Title: Sterols and oxysterols in human plasma from adults with normal liver histology

Plasma was taken during standard-of-care surgery from adults whose liver biopsy showed normal histology, serving as the reference group in a study of nonalcoholic fatty liver disease. Cholesterol, its biosynthetic precursors, dietary plant sterols and oxidized cholesterol derivatives (oxysterols) were measured by targeted mass spectrometry.

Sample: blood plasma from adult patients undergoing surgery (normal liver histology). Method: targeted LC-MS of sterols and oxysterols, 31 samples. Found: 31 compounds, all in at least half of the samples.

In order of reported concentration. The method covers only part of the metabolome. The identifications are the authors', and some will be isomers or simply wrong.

rank,compound,found_in
1,Cholesterol,31/31
2,Campesterol,31/31
3,Cholestanol,31/31
4,Sitosterol,31/31
5,Desmosterol,31/31
6,7-Dehydrocholesterol,31/31
7,8-Dehydrocholesterol,31/31
8,14-Demethyllanosterol,31/31
9,Lanosterol,29/31
10,27-Hydroxycholesterol,31/31
11,Stigmasterol,29/31
12,7alpha-Hydroxycholesterol,31/31
13,7-Ketocholesterol,31/31
14,24S-Hydroxycholesterol,31/31
15,Cholestenone,31/31
16,"5,6beta-Epoxycholesterol",31/31
17,4beta-Hydroxycholesterol,31/31
18,"5,6alpha-Epoxycholesterol",31/31
19,24-Dihydrolanosterol,28/31
20,Stigmastanol,31/31
21,7alpha-Hydroxy-3-oxo-4-cholestene,31/31
22,14-Demethyl-14-dehydrolanosterol,31/31
23,25-Hydroxycholesterol,31/31
24,5alpha-Hydroxycholesterol,31/31
25,Zymosterol,29/31
26,24-Oxocholesterol,31/31
27,"7alpha,27-Dihydroxycholesterol",31/31
28,"7alpha,25-Dihydroxycholesterol",27/31
29,6alpha-Hydroxycholestanol,29/31
30,22R-Hydroxycholesterol,31/31
31,"24,25-Epoxycholesterol",31/31

Cholesterol overwhelmingly dominates. Next come the diet-derived plant sterols campesterol and sitosterol and the cholesterol metabolite cholestanol, followed by synthesis intermediates such as desmosterol and 7-dehydrocholesterol, while enzymatic and oxidative oxysterols are present only in trace amounts.